**Sus scrofa PXDN, Uncharacterized protein [I3LDA4]**

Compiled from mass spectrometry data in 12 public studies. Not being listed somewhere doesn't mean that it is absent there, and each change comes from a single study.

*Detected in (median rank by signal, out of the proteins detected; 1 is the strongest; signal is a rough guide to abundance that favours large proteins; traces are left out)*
- breast  rank 490 of 2200 (1 study)
- endometrium  rank 770 of 5100 (1 study)
- left ventricle  rank 1300 of 5000 (1 study)
- right ventricle  rank 1400 of 5000 (1 study)
- lung  rank 1400 of 4200 (2 studies, 640 to 2200)
- right atrium  rank 1600 of 5200 (1 study)
- granulosa cells  rank 1600 of 4300 (1 study)
- left atrium  rank 1800 of 5200 (1 study)
- anterior pituitary cells  rank 2300 of 6400 (1 study)
- lung lower lobe  rank 1600 of 3200 (1 study)
- pancreas  rank 2300 of 6000 (1 study)
- lung upper lobe  rank 1800 of 2900 (1 study)
- liver  rank 2700 of 5600 (1 study)
- heart left ventricle  rank 2300 of 3500 (1 study)

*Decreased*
- longissimus dorsi muscle of large-body Lijiang pigs | 6 months vs 0 months old, large-body Lijiang pigs | 2.1-fold (n=3)